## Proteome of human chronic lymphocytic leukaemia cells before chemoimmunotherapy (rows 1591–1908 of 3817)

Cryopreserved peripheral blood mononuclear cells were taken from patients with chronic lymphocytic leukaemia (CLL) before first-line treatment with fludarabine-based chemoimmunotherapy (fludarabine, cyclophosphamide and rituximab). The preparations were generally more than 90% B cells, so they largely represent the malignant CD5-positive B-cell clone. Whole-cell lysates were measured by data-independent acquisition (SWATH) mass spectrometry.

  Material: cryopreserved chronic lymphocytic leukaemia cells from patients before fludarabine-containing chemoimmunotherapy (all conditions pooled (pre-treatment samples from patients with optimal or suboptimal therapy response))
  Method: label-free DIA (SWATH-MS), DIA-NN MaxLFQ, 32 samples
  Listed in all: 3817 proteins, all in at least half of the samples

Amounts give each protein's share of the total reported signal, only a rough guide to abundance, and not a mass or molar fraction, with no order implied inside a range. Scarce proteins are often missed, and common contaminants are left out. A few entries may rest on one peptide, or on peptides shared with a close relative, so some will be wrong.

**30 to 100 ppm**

| Symbol | Protein |
| --- | --- |
| ABCB10 | ATP-binding cassette sub-family B member 10, mitochondrial |
| ABCB7 | Iron-sulfur clusters transporter ABCB7, mitochondrial |
| ACAA1 | 3-ketoacyl-CoA thiolase, peroxisomal |
| ACADSB | Short/branched chain specific acyl-CoA dehydrogenase, mitochondrial |
| ACSF2 | Medium-chain acyl-CoA ligase ACSF2, mitochondrial |
| ADO | 2-aminoethanethiol dioxygenase |
| AGA | N(4)-(beta-N-acetylglucosaminyl)-L-asparaginase |
| AGMAT | Guanidino acid hydrolase, mitochondrial |
| AIMP2 | Aminoacyl tRNA synthase complex-interacting multifunctional protein 2 |
| AKAP13 | A-kinase anchor protein 13 |
| ALDH3A2 | Aldehyde dehydrogenase family 3 member A2 |
| ALYREF | THO complex subunit 4 |
| ANP32A | Acidic leucine-rich nuclear phosphoprotein 32 family member A |
| AP1S2 | AP-1 complex subunit sigma-2 |
| AP3S1 | AP-3 complex subunit sigma-1 |
| APOOL | MICOS complex subunit MIC27 |
| ARAP1 | Arf-GAP with Rho-GAP domain, ANK repeat and PH domain-containing protein 1 |
| ARF5 | ADP-ribosylation factor 5 |
| ARHGAP24 | Rho GTPase-activating protein 24 |
| ARHGAP30 | Rho GTPase-activating protein 30 |
| ARHGAP9 | Rho GTPase-activating protein 9 |
| ARID1A | AT-rich interactive domain-containing protein 1A |
| ARL1 | ADP-ribosylation factor-like protein 1 |
| ARMC10 | Armadillo repeat-containing protein 10 |
| ARMC8 | Armadillo repeat-containing protein 8 |
| ATOX1 | Copper transport protein ATOX1 |
| ATP6V0D1 | V-type proton ATPase subunit d 1 |
| ATP6V1H | V-type proton ATPase subunit H |
| ATXN2L | Ataxin-2-like protein |
| AUH | Methylglutaconyl-CoA hydratase, mitochondrial |
| BAG2 | BAG family molecular chaperone regulator 2 |
| BAK1 | Bcl-2 homologous antagonist/killer |
| BCL2L13 | Bcl-2-like protein 13 |
| BLNK | B-cell linker protein |
| BNIP1 | Vesicle transport protein SEC20 |
| BRD4 | Bromodomain-containing protein 4 |
| BRI3BP | BRI3-binding protein |
| BSG | Basigin |
| BTF3 | Transcription factor BTF3 |
| CAPN2 | Calpain-2 catalytic subunit |
| CASP1 | Caspase-1 |
| CASP3 | Caspase-3 |
| CBX1 | Chromobox protein homolog 1 |
| CCDC124 | Coiled-coil domain-containing protein 124 |
| CCDC9 | Coiled-coil domain-containing protein 9 |
| CCNK | Cyclin-K |
| CD44 | CD44 antigen |
| CDC73 | Parafibromin |
| CHAMP1 | Chromosome alignment-maintaining phosphoprotein 1 |
| CHKB | Choline/ethanolamine kinase |
| CISD1 | CDGSH iron-sulfur domain-containing protein 1 |
| CLIC4 | Chloride intracellular channel protein 4 |
| CLTB | Clathrin light chain B |
| CNOT1 | CCR4-NOT transcription complex subunit 1 |
| CNOT3 | CCR4-NOT transcription complex subunit 3 |
| COMT | Catechol O-methyltransferase |
| COPS3 | COP9 signalosome complex subunit 3 |
| COPS6 | COP9 signalosome complex subunit 6 |
| COQ7 | NADPH-dependent 3-demethoxyubiquinone 3-hydroxylase, mitochondrial |
| CPSF3 | Cleavage and polyadenylation specificity factor subunit 3 |
| CPT2 | Carnitine O-palmitoyltransferase 2, mitochondrial |
| CSNK2B | Casein kinase II subunit beta |
| CUL2 | Cullin-2 |
| DAD1 | Dolichyl-diphosphooligosaccharide--protein glycosyltransferase subunit DAD1 |
| DAP3 | Small ribosomal subunit protein mS29 |
| DAXX | Death domain-associated protein 6 |
| DCAF7 | DDB1- and CUL4-associated factor 7 |
| DHRS7 | Dehydrogenase/reductase SDR family member 7 |
| DNAJA1 | DnaJ homolog subfamily A member 1 |
| DNAJB1 | DnaJ homolog subfamily B member 1 |
| DNASE2 | Deoxyribonuclease-2-alpha |
| DNM1L | Dynamin-1-like protein |
| DNMBP | Dynamin-binding protein |
| DPM3 | Dolichol-phosphate mannosyltransferase subunit 3 |
| DPY30 | Protein dpy-30 homolog |
| ECI2 | Enoyl-CoA delta isomerase 2 |
| EEA1 | Early endosome antigen 1 |
| EEF1E1 | Eukaryotic translation elongation factor 1 epsilon-1 |
| EEFSEC | Selenocysteine-specific elongation factor |
| EHD4 | EH domain-containing protein 4 |
| EIF3D | Eukaryotic translation initiation factor 3 subunit D |
| EIF3G | Eukaryotic translation initiation factor 3 subunit G |
| EIF5B | Eukaryotic translation initiation factor 5B |
| ENGASE | Cytosolic endo-beta-N-acetylglucosaminidase |
| ERI3 | ERI1 exoribonuclease 3 |
| ETFDH | Electron transfer flavoprotein-ubiquinone oxidoreductase, mitochondrial |
| ETV6 | Transcription factor ETV6 |
| EVI2B | Protein EVI2B |
| EXOSC9 | Exosome complex component RRP45 |
| FARSA | Phenylalanine--tRNA ligase alpha subunit |
| FBXO22 | F-box only protein 22 |
| FCER2 | Low affinity immunoglobulin epsilon Fc receptor |
| FCGRT | IgG receptor FcRn large subunit p51 |
| FCHO1 | F-BAR domain only protein 1 |
| FCRL2 | Fc receptor-like protein 2 |
| FDXR | NADPH:adrenodoxin oxidoreductase, mitochondrial |
| FGB | Fibrinogen beta chain |
| FGR | Tyrosine-protein kinase Fgr |
| FKBP8 | Peptidyl-prolyl cis-trans isomerase FKBP8 |
| FN1 | Fibronectin |
| FTO | Alpha-ketoglutarate-dependent dioxygenase FTO |
| FXR1 | RNA-binding protein FXR1 |
| GALK1 | Galactokinase |
| GALM | Galactose mutarotase |
| GATD1 | Glutamine amidotransferase-like class 1 domain-containing protein 1 |
| GATM | Glycine amidinotransferase, mitochondrial |
| GGCT | Gamma-glutamylcyclotransferase |
| GHITM | Growth hormone-inducible transmembrane protein |
| GIT2 | ARF GTPase-activating protein GIT2 |
| GLB1 | Beta-galactosidase |
| GLRX5 | Glutaredoxin-related protein 5, mitochondrial |
| GMFB | Glia maturation factor beta |
| GMIP | GEM-interacting protein |
| GMPPA | Mannose-1-phosphate guanylyltransferase regulatory subunit alpha |
| GNG7 | Guanine nucleotide-binding protein G(I)/G(S)/G(O) subunit gamma-7 |
| GNS | N-acetylglucosamine-6-sulfatase |
| GPALPP1 | GPALPP motifs-containing protein 1 |
| GPATCH11 | G patch domain-containing protein 11 |
| GRPEL1 | GrpE protein homolog 1, mitochondrial |
| HINT2 | Adenosine 5'-monophosphoramidase HINT2 |
| HMOX1 | Heme oxygenase 1 |
| HSD17B11 | Estradiol 17-beta-dehydrogenase 11 |
| IBA57 | Iron-sulfur cluster assembly factor IBA57, mitochondrial |
| IGHG1 | Immunoglobulin heavy constant gamma 1 |
| IMP3 | U3 small nucleolar ribonucleoprotein protein IMP3 |
| INTS7 | Integrator complex subunit 7 |
| ISCU | Iron-sulfur cluster assembly enzyme ISCU |
| ITGA2B | Integrin alpha-IIb |
| JAK1 | Tyrosine-protein kinase JAK1 |
| JPT2 | Jupiter microtubule associated homolog 2 |
| KCNAB2 | Voltage-gated potassium channel subunit beta-2 |
| KDM2A | Lysine-specific demethylase 2A |
| KMO | Kynurenine 3-monooxygenase |
| LAMP2 | Lysosome-associated membrane glycoprotein 2 |
| LAS1L | Ribosomal biogenesis protein LAS1L |
| LDAH | Lipid droplet-associated hydrolase |
| LRCH3 | DISP complex protein LRCH3 |
| LZIC | Protein LZIC |
| MACF1 | Microtubule-actin cross-linking factor 1, isoforms 1/2/3/4/5 |
| MADD | MAP kinase-activating death domain protein |
| MANF | Mesencephalic astrocyte-derived neurotrophic factor |
| MAP2K2 | Dual specificity mitogen-activated protein kinase kinase 2 |
| MAP2K3 | Dual specificity mitogen-activated protein kinase kinase 3 |
| MAPK13 | Mitogen-activated protein kinase 13 |
| MCM7 | DNA replication licensing factor MCM7 |
| MDP1 | Magnesium-dependent phosphatase 1 |
| MECP2 | Methyl-CpG-binding protein 2 |
| MEF2C | Myocyte-specific enhancer factor 2C |
| METTL16 | RNA N(6)-adenosine-methyltransferase METTL16 |
| METTL3 | N(6)-adenosine-methyltransferase catalytic subunit METTL3 |
| MICOS13 | MICOS complex subunit MIC13 |
| MOB3A | MOB kinase activator 3A |
| MOB4 | MOB-like protein phocein |
| MPG | DNA-3-methyladenine glycosylase |
| MRPL17 | Large ribosomal subunit protein bL17m |
| MRPL39 | Large ribosomal subunit protein mL39 |
| MRPL46 | Large ribosomal subunit protein mL46 |
| MRPL58 | Large ribosomal subunit protein mL62 |
| MRPS23 | Small ribosomal subunit protein mS23 |
| MTA2 | Metastasis-associated protein MTA2 |
| MYH10 | Myosin-10 |
| NAA15 | N-alpha-acetyltransferase 15, NatA auxiliary subunit |
| NAT10 | RNA cytidine acetyltransferase |
| NBN | Nibrin |
| NCOR1 | Nuclear receptor corepressor 1 |
| NDRG1 | Protein NDRG1 |
| NDUFB3 | NADH dehydrogenase [ubiquinone] 1 beta subcomplex subunit 3 |
| NDUFB4 | NADH dehydrogenase [ubiquinone] 1 beta subcomplex subunit 4 |
| NDUFB7 | NADH dehydrogenase [ubiquinone] 1 beta subcomplex subunit 7 |
| NDUFB9 | NADH dehydrogenase [ubiquinone] 1 beta subcomplex subunit 9 |
| NDUFS4 | NADH dehydrogenase [ubiquinone] iron-sulfur protein 4, mitochondrial |
| NDUFS8 | NADH dehydrogenase [ubiquinone] iron-sulfur protein 8, mitochondrial |
| NELFA | Negative elongation factor A |
| NELFCD | Negative elongation factor C/D |
| NFS1 | Cysteine desulfurase |
| NFU1 | NFU1 iron-sulfur cluster scaffold homolog, mitochondrial |
| NIF3L1 | NIF3-like protein 1 |
| NME3 | Nucleoside diphosphate kinase 3 |
| NT5DC1 | 5'-nucleotidase domain-containing protein 1 |
| NUDT16L1 | Tudor-interacting repair regulator protein |
| NUP153 | Nuclear pore complex protein Nup153 |
| NUP188 | Nucleoporin NUP188 |
| NUP205 | Nuclear pore complex protein Nup205 |
| NUP35 | Nucleoporin NUP35 |
| NUP85 | Nuclear pore complex protein Nup85 |
| PAAF1 | Proteasomal ATPase-associated factor 1 |
| PCIF1 | mRNA (2'-O-methyladenosine-N(6)-)-methyltransferase |
| PCNA | Proliferating cell nuclear antigen |
| PCYT1A | Choline-phosphate cytidylyltransferase A |
| PDHX | Pyruvate dehydrogenase protein X component, mitochondrial |
| PDXP | Chronophin |
| PES1 | Pescadillo homolog |
| PFN2 | Profilin-2 |
| PHC3 | Polyhomeotic-like protein 3 |
| PHYKPL | 5-phosphohydroxy-L-lysine phospho-lyase |
| PIK3R4 | Phosphoinositide 3-kinase regulatory subunit 4 |
| PKN1 | Serine/threonine-protein kinase N1 |
| PLEKHF2 | Pleckstrin homology domain-containing family F member 2 |
| PMPCA | Mitochondrial-processing peptidase subunit alpha |
| PNKP | Bifunctional polynucleotide phosphatase/kinase |
| POLD1 | DNA polymerase delta catalytic subunit |
| POLR1D | DNA-directed RNA polymerases I and III subunit RPAC2 |
| POLR3B | DNA-directed RNA polymerase III subunit RPC2 |
| PPAT | Amidophosphoribosyltransferase |
| PPIG | Peptidyl-prolyl cis-trans isomerase G |
| PPP1R8 | Nuclear inhibitor of protein phosphatase 1 |
| PPP2R2A | Serine/threonine-protein phosphatase 2A 55 kDa regulatory subunit B alpha isoform |
| PPP4C | Serine/threonine-protein phosphatase 4 catalytic subunit |
| PPP4R2 | Serine/threonine-protein phosphatase 4 regulatory subunit 2 |
| PRAF2 | PRA1 family protein 2 |
| PRKAA1 | 5'-AMP-activated protein kinase catalytic subunit alpha-1 |
| PRKAG1 | 5'-AMP-activated protein kinase subunit gamma-1 |
| PRMT1 | Protein arginine N-methyltransferase 1 |
| PRP4K | Serine/threonine-protein kinase PRP4 homolog |
| PRPF38A | Pre-mRNA-splicing factor 38A |
| PRPSAP1 | Phosphoribosyl pyrophosphate synthase-associated protein 1 |
| PSMC5 | 26S proteasome regulatory subunit 8 |
| PSMD4 | 26S proteasome non-ATPase regulatory subunit 4 |
| PSME3 | Proteasome activator complex subunit 3 |
| PTCD3 | Small ribosomal subunit protein mS39 |
| PTK2B | Protein-tyrosine kinase 2-beta |
| PTPN2 | Tyrosine-protein phosphatase non-receptor type 2 |
| PYCR3 | Pyrroline-5-carboxylate reductase 3 |
| RAB11B | Ras-related protein Rab-11B |
| RAB11FIP1 | Rab11 family-interacting protein 1 |
| RAB43 | Ras-related protein Rab-43 |
| RAC1 | Ras-related C3 botulinum toxin substrate 1 |
| RAP1GDS1 | Rap1 GTPase-GDP dissociation stimulator 1 |
| RASAL3 | RAS protein activator like-3 |
| RASSF2 | Ras association domain-containing protein 2 |
| RBBP5 | Retinoblastoma-binding protein 5 |
| RBM15 | RNA-binding protein 15 |
| RBM17 | Splicing factor 45 |
| RBM27 | RNA-binding protein 27 |
| RBMXL1 | RNA binding motif protein, X-linked-like-1 |
| REL | Proto-oncogene c-Rel |
| RHOT1 | Mitochondrial Rho GTPase 1 |
| RMDN1 | Regulator of microtubule dynamics protein 1 |
| RNASEH2C | Ribonuclease H2 subunit C |
| RNASET2 | Ribonuclease T2 |
| RNF40 | E3 ubiquitin-protein ligase BRE1B |
| ROCK1 | Rho-associated protein kinase 1 |
| RPL14 | Large ribosomal subunit protein eL14 |
| RPL17 | Large ribosomal subunit protein uL22 |
| RPL23A | Large ribosomal subunit protein uL23 |
| RPL29 | Large ribosomal subunit protein eL29 |
| RPS17 | Small ribosomal subunit protein eS17 |
| RPS26 | Small ribosomal subunit protein eS26 |
| SCLY | Selenocysteine lyase |
| SEC16A | Protein transport protein Sec16A |
| SELENOF | Selenoprotein F |
| SETD1A | Histone-lysine N-methyltransferase SETD1A |
| SH3BP1 | SH3 domain-binding protein 1 |
| SH3GL1 | Endophilin-A2 |
| SH3GLB1 | Endophilin-B1 |
| SH3KBP1 | SH3 domain-containing kinase-binding protein 1 |
| SKIC8 | Superkiller complex protein 8 |
| SLC25A19 | Mitochondrial thiamine pyrophosphate carrier |
| SLC4A1 | Band 3 anion transport protein |
| SLTM | SAFB-like transcription modulator |
| SMARCAL1 | SWI/SNF-related matrix-associated actin-dependent regulator of chromatin subfamily A-like protein 1 |
| SNAPIN | SNARE-associated protein Snapin |
| SNRNP27 | U4/U6.U5 small nuclear ribonucleoprotein 27 kDa protein |
| SRP72 | Signal recognition particle subunit SRP72 |
| STRIP1 | Striatin-interacting protein 1 |
| STX12 | Syntaxin-12 |
| STX4 | Syntaxin-4 |
| STXBP2 | Syntaxin-binding protein 2 |
| SUN2 | SUN domain-containing protein 2 |
| SYNRG | Synergin gamma |
| TBC1D10A | TBC1 domain family member 10A |
| TBC1D5 | TBC1 domain family member 5 |
| TBK1 | Serine/threonine-protein kinase TBK1 |
| TFAM | Transcription factor A, mitochondrial |
| TFRC | Transferrin receptor protein 1 |
| THG1L | Probable tRNA(His) guanylyltransferase |
| THNSL1 | Threonine synthase-like 1 |
| THOC1 | THO complex subunit 1 |
| THOC3 | THO complex subunit 3 |
| THOP1 | Thimet oligopeptidase |
| TIMM22 | Mitochondrial import inner membrane translocase subunit Tim22 |
| TMED8 | Protein TMED8 |
| TMEM11 | Transmembrane protein 11, mitochondrial |
| TMEM256 | Transmembrane protein 256 |
| TMEM70 | Transmembrane protein 70, mitochondrial |
| TNPO3 | Transportin-3 |
| TOMM22 | Mitochondrial import receptor subunit TOM22 homolog |
| TPP2 | Tripeptidyl-peptidase 2 |
| TRAPPC4 | Trafficking protein particle complex subunit 4 |
| TRMT10C | tRNA methyltransferase 10 homolog C |
| TSN | Translin |
| TSPOAP1 | Peripheral-type benzodiazepine receptor-associated protein 1 |
| TXNRD1 | Thioredoxin reductase 1, cytoplasmic |
| TXNRD2 | Thioredoxin reductase 2, mitochondrial |
| UBLCP1 | Ubiquitin-like domain-containing CTD phosphatase 1 |
| UBR4 | E3 ubiquitin-protein ligase UBR4 |
| UBTF | Nucleolar transcription factor 1 |
| UBXN7 | UBX domain-containing protein 7 |
| UMPS | Uridine 5'-monophosphate synthase |
| UNC45A | Protein unc-45 homolog A |
| UQCRH | Cytochrome b-c1 complex subunit 6, mitochondrial |
| UROD | Uroporphyrinogen decarboxylase |
| USF2 | Upstream stimulatory factor 2 |
| USP10 | Ubiquitin carboxyl-terminal hydrolase 10 |
| USP11 | Ubiquitin carboxyl-terminal hydrolase 11 |
| USP9X | Ubiquitin carboxyl-terminal hydrolase 9X |
| VAMP2 | Vesicle-associated membrane protein 2 |
| VAV1 | Proto-oncogene vav |
| VPS36 | Vacuolar protein-sorting-associated protein 36 |
| WASHC5 | WASH complex subunit 5 |
| WDR43 | WD repeat-containing protein 43 |
| WIPI2 | WD repeat domain phosphoinositide-interacting protein 2 |
| XPO5 | Exportin-5 |
| XRCC1 | DNA repair protein XRCC1 |
| YBX1 | Y-box-binding protein 1 |
| YLPM1 | YLP motif-containing protein 1 |
| ZC3H11A | Zinc finger CCCH domain-containing protein 11A |
| ZC3HAV1 | Zinc finger CCCH-type antiviral protein 1 |